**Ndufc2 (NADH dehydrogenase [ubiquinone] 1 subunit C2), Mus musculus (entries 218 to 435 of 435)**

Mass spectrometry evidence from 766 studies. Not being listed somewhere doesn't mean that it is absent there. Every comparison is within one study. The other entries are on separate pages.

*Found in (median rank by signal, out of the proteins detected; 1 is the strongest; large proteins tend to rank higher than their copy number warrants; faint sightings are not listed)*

cortical thymic epithelial cells | no. 1600 of 2900 (1 study)
Ba/F3 cells | no. 2300 of 5700 (1 study)
activated splenocytes | no. 2200 of 5000 (1 study)
posterior presomitic mesoderm | no. 2700 of 7400 (1 study)
nucleus pulposus | no. 2000 of 4300 (1 study)
gastruloids | no. 2200 of 5000 (1 study)
back skin | no. 1900 of 3600 (1 study)
bEnd.3 cells | no. 2300 of 5300 (2 studies, 1900 to 2700)
retinal progenitor cells | no. 2200 of 4700 (1 study)
2-cell embryo | no. 1500 of 2200 (1 study)
immortalized macrophages | no. 2200 of 4900 (1 study)
lung adenocarcinoma cells | no. 2400 of 5500 (1 study)
pancreatic cancer organoids | no. 2300 of 5100 (1 study)
lens fiber cells | no. 1500 of 2300 (1 study)
embryonic stem cells | no. 2300 of 4900 (24 studies, middle half 1700 to 2800)
embryo | no. 2400 of 5400 (2 studies, 1700 to 3100)
B16-F10 cells | no. 2800 of 7400 (1 study)
muscle stem cells | no. 2500 of 5900 (2 studies, 810 to 4200)
NIH-3T3 cells | no. 2300 of 4900 (5 studies, 1200 to 3200)
fetal liver HSPCs | no. 2100 of 3800 (1 study)
forepaw | no. 2000 of 3500 (1 study)
Th17 cells | no. 2300 of 4600 (2 studies, 2000 to 2600)
cortical GFP-negative cells | no. 2100 of 3900 (2 studies, 1800 to 2500)
pericytes | no. 2400 of 5000 (1 study)
granulosa cells | no. 2000 of 3200 (1 study)
Pfa1 embryonic fibroblasts | no. 1800 of 2800 (1 study)
T-cell blasts | no. 2200 of 4100 (1 study)
spinal cord neural stem cells | no. 2500 of 5400 (1 study)
NCU10K cells | no. 2100 of 3600 (1 study)
bone marrow monocytes | no. 2300 of 4100 (1 study)
3T3-L1 adipocytes | no. 1900 of 3000 (1 study)
B cells | no. 2900 of 6800 (2 studies, 2400 to 3500)
MH22a cells | no. 2800 of 6300 (1 study)
full-grown oocytes | no. 2100 of 3400 (1 study)
colon (Mus musculus with Citrobacter rodentium) | no. 2500 of 4700 (1 study)
mast cells | no. 3000 of 6600 (1 study)
mIMCD-3 cells | no. 2600 of 5100 (2 studies, 2300 to 2900)
mammary xenograft tumor (Homo sapiens with Mus musculus) | no. 3300 of 8100 (1 study)
AML cells | no. 2800 of 5600 (1 study)
embryo head | no. 3300 of 7400 (1 study)
alveolar type 2 cells | no. 2300 of 3700 (1 study)
E0771 cells | no. 3000 of 6000 (1 study)
cortical neurons (Mus musculus with West Nile virus) | no. 2700 of 4800 (1 study)
spleen T cells | no. 2300 of 3300 (1 study)
IMG microglial cells | no. 3500 of 7700 (2 studies, 3000 to 3900)
cultured microglia | no. 3300 of 7000 (1 study)
AML12 cells | no. 2500 of 4100 (3 studies, 1800 to 2800)
lymph node T cells | no. 3300 of 7000 (1 study)
thoracic aorta | no. 3500 of 7900 (1 study)
spleen B cells | no. 3100 of 5900 (2 studies, 2500 to 3700)
mesangial cells | no. 2400 of 3500 (1 study)
preMegE bone marrow progenitors | no. 2700 of 4200 (1 study)
cytotoxic T cells | no. 3400 of 6700 (4 studies, 2600 to 3500)
MutuDC cells | no. 3300 of 6400 (1 study)
Th2 cells | no. 3600 of 7200 (2 studies, 2600 to 4500)
neocortex | no. 3200 of 5100 (1 study)
CLU177 cells | no. 2900 of 4100 (1 study)
kidney medullary cells | no. 2900 of 4200 (1 study)
hepatoma cells | no. 4300 of 8600 (1 study)
pancreatic epithelial cells | no. 3400 of 5400 (1 study)
skin fibroblasts | no. 3600 of 5400 (1 study)
lung fibroblasts | no. 4200 of 7100 (1 study)
B16 cells | no. 3900 of 5600 (1 study)
CGR8 cells | no. 4000 of 6000 (1 study)
paw skin | no. 4600 of 6900 (2 studies, 4100 to 5100)

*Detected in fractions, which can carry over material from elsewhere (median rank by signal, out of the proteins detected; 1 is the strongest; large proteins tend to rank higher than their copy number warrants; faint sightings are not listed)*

heart, membranes | no. 140 of 3800 (2 studies, 30 to 250)
striatum, synaptic membranes | no. 160 of 2700 (2 studies, 100 to 220)
hippocampus, autophagic vesicles | no. 130 of 1800 (1 study)
prefrontal cortex, synaptic membranes | no. 170 of 3100 (1 study)
heart, integral membranes | no. 110 of 1100 (1 study)
skeletal muscle, mitochondria | no. 90 of 680 (2 studies, 68 to 110)
brown adipose tissue, mitochondria | no. 140 of 1100 (6 studies, 120 to 390)
hippocampus, synaptic membranes | no. 240 of 2900 (1 study)
heart, mitochondria | no. 130 of 890 (15 studies, middle half 110 to 150)
brain and spinal cord, myelin | no. 310 of 4400 (1 study)
brain, mitochondria | no. 230 of 2400 (3 studies, 210 to 300)
striatum, synaptic mitochondria | no. 150 of 1000 (1 study)
kidney, mitochondria | no. 190 of 1600 (1 study)
skeletal muscle, integral membranes | no. 170 of 1100 (1 study)
cerebellum, synaptic membranes | no. 310 of 3000 (1 study)
hippocampus, synaptosomes | no. 370 of 3900 (6 studies, 160 to 660)
brown adipocytes, mitochondria | no. 350 of 3200 (1 study)
kidney tubular epithelial cells, mitochondria | no. 230 of 1400 (1 study)
brain, synaptosomes | no. 280 of 1800 (1 study)
kidney, nuclear extract | no. 600 of 7200 (1 study)
retina, membranes | no. 360 of 2600 (2 studies, 160 to 570)
heart, decellularized extracellular matrix | no. 360 of 2600 (1 study)
cerebral cortex, synaptosomes | no. 580 of 6400 (2 studies, 520 to 640)
spleen, integral membranes | no. 350 of 2200 (1 study)
brain, myelin | no. 310 of 1600 (1 study)
cortical neuron soma, soma | no. 600 of 5800 (1 study)
inferior colliculus, synaptosome-enriched P2 fraction | no. 540 of 4700 (1 study)
kidney, integral membranes | no. 330 of 1700 (1 study)
synaptosomes | no. 400 of 2300 (2 studies, 320 to 480)
liver, mitochondria | no. 350 of 1600 (5 studies, 190 to 560)
neocortex, polysomes | no. 380 of 2000 (1 study)
brain microvessels, microvascular fragments | no. 890 of 9100 (1 study)
hippocampus, P2 membrane fraction | no. 510 of 2900 (1 study)
GT1-7 cells, light organelle pellet | no. 570 of 3500 (1 study)
liver, nuclear extract | no. 780 of 6500 (1 study)
brain, synaptoneurosomes | no. 630 of 4300 (1 study)
GT1-7 cells, mitochondria | no. 570 of 3400 (1 study)
embryonic stem cells, nucleus | no. 810 of 6700 (1 study)
bone marrow, membranes | no. 930 of 8500 (1 study)
striatum, synaptosomes | no. 920 of 7800 (1 study)
gastrocnemius muscle, soluble fraction | no. 690 of 4300 (1 study)
spinal cord, insoluble fraction | no. 650 of 3800 (1 study)
primary hepatocytes, insoluble fraction | no. 500 of 2200 (1 study)
skeletal muscle, soluble fraction | no. 600 of 3100 (1 study)
cortical neuron neurites, neurites | no. 750 of 4500 (1 study)
liver, cytoplasm | no. 910 of 6600 (1 study)
kidney, extracted fraction | no. 540 of 2300 (1 study)
liver, membranes | no. 660 of 3500 (1 study)
urinary bladder, integral membranes | no. 500 of 1800 (1 study)
intestinal organoids, mitochondria | no. 650 of 2700 (1 study)
intestine, integral membranes | no. 570 of 1900 (1 study)
C2C12 cells, nucleus | no. 1000 of 5800 (1 study)
lung, nuclear extract | no. 1200 of 7400 (1 study)
frontal cortex, synaptosomes | no. 750 of 2800 (1 study)
brain, synaptic vesicles | no. 920 of 3100 (1 study)
brain, membranes | no. 1100 of 3900 (3 studies, 180 to 1300)
cerebral cortex, synaptoneurosomes | no. 1400 of 5500 (2 studies, 230 to 2500)
C2C12 cells, cytoplasm | no. 1700 of 6900 (1 study)
mesothelial cells, membranes | no. 1600 of 6000 (1 study)
gonadal white adipocytes, culture medium | no. 1700 of 6900 (1 study)
heart left ventricle, soluble fraction | no. 1600 of 5500 (1 study)
cerebral cortex, cytosol | no. 2100 of 8200 (1 study)

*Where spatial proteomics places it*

mitochondrion | cortical neurons, liver, E14TG2a cells

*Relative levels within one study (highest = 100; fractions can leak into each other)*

heart mitochondria 100, kidney mitochondria 61, brown adipose tissue mitochondria 33, liver mitochondria 30
right ventricle 100, left atrium 40, right atrium 35, left ventricle 32
kidney 100, lung 14, spleen 8, thymus 3
skeletal muscle 100, muscle-tendon junction 99, tendon 37
BV-2 cells 100, microglia 63, cultured microglia 11
heart 100, brain 41, skeletal muscle 29, stomach 23, down to bone marrow 5
dorsal spinal cord 100, dorsal root ganglion 39, sciatic nerve 32, paw skin 10
fractions of 4T1 cells: blebbisomes 100, 2800 g pellet 85, motile vesicles 72, large extracellular vesicles 18

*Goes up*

angiotensin II infusion vs saline, in aorta segments of adult male Ldlr-/- mice: 1.6-fold (n=48)
quizartinib (24 h) vs untreated, in mouse Ba/F3 cells expressing FLT3-ITD with the insertion in the juxtamembrane domain: 1.5-fold (n=4)
Compound 27 Elovl1 inhibitor (7 days) vs vehicle, in membrane fraction of bone marrow cells from INR leukemic mice co-cultured with bone marrow endothelial cells: 1.9-fold (n=3)
4 weeks vs 1 week of age, in brain of C57BL/6J mice: 2.4-fold (n=9)
12 weeks high-fat diet vs chow diet, in wild type, in brown adipose tissue of mice: 1.7-fold (n=4)
Zbed6 knockout vs wild type, in C2C12 mouse myoblast cells: 2.2-fold
CD3/CD28 activation for 24 h vs non-stimulated, empty vector, in primary CD4+ T cells from mice transduced with an empty vector: 1.5-fold (n=4)
CD3/CD28 activation for 48 h vs non-stimulated, empty vector, in primary CD4+ T cells from mice transduced with an empty vector: 2-fold (n=4)
Ant2 knockout vs wild type, in CD8 T cells from spleen of mice: quantified only in Ant2 knockout (n=5)
CYLD-deficient vs wild-type, day 3 of reprogramming, in mouse embryonic fibroblasts and early iPSC colonies during reprogramming with Yamanaka factors: 2.1-fold (n=3)
CYLD-deficient vs wild-type, day 4 of reprogramming, in mouse embryonic fibroblasts and early iPSC colonies during reprogramming with Yamanaka factors: 2-fold (n=3)
differentiated enterocyte-like state (Wnt inhibition with IWP-2) vs crypt-like state (Wnt stimulation with CHIR99021), in mini-gut organoids grown from mouse Lgr5+ intestinal stem cells in Matrigel: 1.6-fold (n=3)
differentiated (Wnt inhibition, IWP-2) vs crypt-like (Wnt stimulation, CHIR99021), in mini-gut organoids grown in Matrigel from mouse Lgr5+ intestinal stem cells: 1.6-fold (n=3)
4 weeks vs 1 week of age, in kidney of C57BL/6J mice: 3.1-fold (n=10)
postnatal day 1 vs embryonic day 15.5, wild type, in whole lenses of postnatal day 1 C57BL/6J mice vs whole lenses of embryonic day 15.5 C57BL/6J mice: 1.6-fold (n=3)
AML1-ETO-driven vs MLL-AF9-driven leukemia, in leukemia stem cell-enriched GFP+Kit+ bone marrow cells from mice transplanted with LSK cells transduced with an oncogene: 1.7-fold (n=4)
cycloheximide vs control, in mouse NIH/3T3 fibroblasts: 1.6-fold (n=4)
24 h 2D culture of primary hepatocytes vs whole liver, in primary hepatocytes isolated from liver of adult male C57BL/6NTac mice and 2D-cultured vs liver of adult male C57BL/6NTac mice: 3.5-fold (n=8)
early diplotene vs late pachytene spermatocytes, in sorted male germ cells from mouse testis: 1.6-fold (n=3)
cold (5 °C) vs thermoneutral (30 °C), 3 weeks, in subcutaneous white adipose tissue of male C57BL/6J mice: 4.2-fold (n=5)
exercise training vs sedentary, in triceps muscle of mice: 1.8-fold (n=5)

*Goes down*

TLR9 ligand added vs none, in Rock1 knockout B cells stimulated with anti-IgM and anti-CD40, in splenic CD23+ B cells from mice, purified and stimulated in vitro: 1.4-fold (n=4)
germline Ucp1 knockout vs wild type, in brown adipose tissue of adult mice: 1.9-fold (n=8)
sorafenib vs DMSO, in C2C12 mouse myotubes: 2.6-fold (n=3)
wild-type C. rodentium-attached cells (6 dpi) vs uninfected, in EpCAM+ colonic epithelial cells sorted from distal colon of C57BL/6 mice: 1.6-fold (n=3)
CRM12 C. rodentium-attached cells (6 dpi) vs uninfected, in EpCAM+ colonic epithelial cells sorted from distal colon of C57BL/6 mice: 1.4-fold (n=3)
Usp30 knockout vs wild type, IL-2 maintained, in in vitro activated cytotoxic T lymphocytes from mouse, maintained in IL-2: 6-fold (n=4)
Usp30 knockout vs wild type, both restimulated with anti-CD3 for 4.5 h, in in vitro activated cytotoxic T lymphocytes from mouse, maintained in IL-2: 7.3-fold (n=4)
Usp30 knockout vs wild type, both restimulated with anti-CD3 for 4.5 h plus cycloheximide, in in vitro activated cytotoxic T lymphocytes from mouse, maintained in IL-2: 9.1-fold (n=4)
day 3 vs day 0 of reprogramming, wild-type, in mouse embryonic fibroblasts and early iPSC colonies during reprogramming with Yamanaka factors: 1.5-fold (n=3)
Clpp knockout vs wild type, in heart mitochondria isolated from 17-week-old mice: 2-fold (n=3)
Ssbp1 knockout vs control, in ultrapure mitochondria isolated from hearts of 17-week-old mice: 8.7-fold (n=5)
heterozygous Chchd10 mutant knock-in vs wild type, in heart tissue of mice: 2.7-fold (n=4)
Polrmt knockout vs control, in Percoll-purified mitochondria from hearts of mice: 3.7-fold (n=9)
Tfam knockout vs control, in Percoll-purified mitochondria from hearts of mice: 6.1-fold (n=2)
Mterf4 knockout vs control, in Percoll-purified mitochondria from hearts of mice: 8.5-fold (n=4)
Lrpprc knockout vs control, in Percoll-purified mitochondria from hearts of mice: 2.2-fold (n=3); this study has 2 more such comparisons
Slirp knockout vs wild type, in Percoll-purified heart mitochondria of 12-week-old C57BL/6N mice: 1.5-fold (n=5)
Barth syndrome model vs wild type, both given solvent, in heart tissue of mice: 1.8-fold (n=3)
Taz knockout vs wild type, both on regular chow, in heart of mice fed regular chow or nicotinamide riboside chow: 2.3-fold (n=6)
Rbm20 P635L knock-in vs wild type, in NP-40 soluble fraction of left ventricles of 14-17 week old mice: 1.3-fold (n=6)
Rbm20 R636Q knock-in vs wild type, in NP-40 soluble fraction of left ventricles of 14-17 week old mice: 1.4-fold (n=6)
cardiomyocyte Rhot1/2 knockout vs control, at 4 weeks of age, in left ventricular heart tissue of mice with cardiomyocyte-selective Rhot1/2 deletion or controls: 1.4-fold (n=6)
day 4 neutrophils vs day 0 progenitors, control cells, in neutrophils differentiated from mouse Hoxb8 cells for 4 days vs mouse Hoxb8 cell-derived progenitors, before differentiation: 1.9-fold (n=3)
Pam3CSK4 priming then transfected lipid IVa vs untreated, in immortalized bone-marrow-derived macrophages from mice: quantified only in Untreated (n=3)
wild-type Citrobacter rodentium infection vs uninfected, in intestinal epithelial cells isolated from the colon of mice: 1.3-fold (n=2)
unilateral ureteral obstruction vs sham operation, in kidney of adult mice: 4.1-fold (n=5)
IMT vs vehicle, both on a chow diet, in liver tissue of adult male C57BL/6N mice on a chow diet: 2.8-fold (n=3)
IMT vs vehicle, both on a high-fat diet, in liver tissue of adult male C57BL/6N mice on a high-fat diet: 3.4-fold (n=3)
IMT vs vehicle, both on a chow diet, in ultrapure mitochondria isolated from liver of adult male C57BL/6N mice on a chow diet: 3-fold (n=3)
IMT vs vehicle, both on a high-fat diet, in ultrapure mitochondria isolated from liver of adult male C57BL/6N mice on a high-fat diet: 3-fold (n=3)
high-fat diet with ethanol in drinking water vs untreated, in peptidisc membrane protein library from liver of mice: 1.6-fold (n=3)
liver-specific Lonp1 knockout vs wild type, in liver of mice: 3.4-fold (n=3)
hepatocyte-specific Atg7 knockout vs control, in cytoplasmic fraction of livers from 3-month-old C57BL/6 mice: 1.6-fold
Neisseria OMVs (50 µg/mL, 24 h) vs PBS, in mouse macrophages in culture: 1.7-fold (n=3)
anoxia vs normoxia, both in stiff collagen matrix, in NIH 3T3 mouse fibroblasts embedded in 3D collagen type I matrices: 5.6-fold (n=3)
Mfn2 knockout vs control, at 8 weeks, in YFP-high sorted Purkinje neurons of mice: 1.9-fold (n=3)
Pkp2 conditional knockout vs control, in right ventricle of mice: 1.9-fold (n=5)
CAG-TFAM overexpression vs control, in skeletal muscle of C57BL/6N mice: 5.7-fold (n=4)
PolgA mtDNA mutator vs wild type, both sedentary, in striatum of 30-week-old male mice: 1.3-fold (n=4)
high-fat diet vs control diet, in visceral white adipose tissue of adult male C57BL/6 mice: 2.2-fold (n=6)

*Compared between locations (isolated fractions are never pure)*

MoVes vs large EVs, in extracellular vesicles from mouse 4T1 breast cancer cells: 3.3-fold higher (n=3)
dorsal spinal cord vs dorsal root ganglia, in Mus musculus: 2.6-fold higher (n=6)
heart vs brown adipose tissue, in Mus musculus mitochondria: 3-fold higher (n=5)
heart vs skeletal muscle, in Mus musculus: 1.7-fold higher (n=4)
crypt region (Paneth cell-enriched) vs smooth muscle, in laser-capture microdissected regions of mouse small intestine: 5.5-fold lower (n=3)
kidney vs brain, in Mus musculus: 1.5-fold higher (n=2)
kidney vs liver, ZT7, in Mus musculus nuclear extract: 3.1-fold higher (n=3)
liver vs heart, in Mus musculus mitochondria: 3.4-fold lower (n=5)
liver vs brain, in Mus musculus: 1.8-fold lower (n=2)
lung vs kidney, in Mus musculus: 7.7-fold lower (n=3)
lung vs liver, in Mus musculus membranes: 3-fold lower (n=3)
lung vs liver, ZT7, in Mus musculus nuclear extract: 1.6-fold higher (n=3)
lung vs liver, ZT10, in Mus musculus nuclear extract: 2.4-fold lower (n=3)
pDC vs cDC1, in Mus musculus: 2.6-fold lower (n=4)
pDC vs cDC2, in Mus musculus: 2.3-fold higher (n=4)
right atrium vs right ventricle, in heart tissue of mice: 2.5-fold lower (n=3)
type IIx vs type IIb fibers, in myosin-heavy-chain-immunolabeled, laser-microdissected skeletal muscle fibers from soleus and tibialis anterior of wild-type mice: 1.6-fold higher (n=13)
TIS vs parental cell lysate, in Mus musculus T-cell blasts: quantified only in CD4 T cells (n=3)
tendon vs central muscle, in soleus muscle of mice, dissected into parts: 2.7-fold lower (n=4)
tendon vs muscle-tendon junction, in soleus muscle of mice, dissected into parts: 2.8-fold lower (n=4)
thymus vs spleen, in Mus musculus: 2.8-fold lower (n=3)